# thi4 Thiamine thiazole synthase, Nitrososphaera viennensis

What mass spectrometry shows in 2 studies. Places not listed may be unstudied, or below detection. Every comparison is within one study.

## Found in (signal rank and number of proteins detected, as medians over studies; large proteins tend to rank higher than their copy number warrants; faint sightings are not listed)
  cultured cells; no. 99 of 1100 (2 studies, 78 to 120)

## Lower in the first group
  Nitrososphaera viennensis strain EN76 cultures | 0.1 mM vs 2 mM inorganic carbon, with catalase | 2.4x (n=9)
  Nitrososphaera viennensis strain EN76 cultures | 0 mM vs 0.25 mM inorganic carbon, with pyruvate | 2.1x (n=5)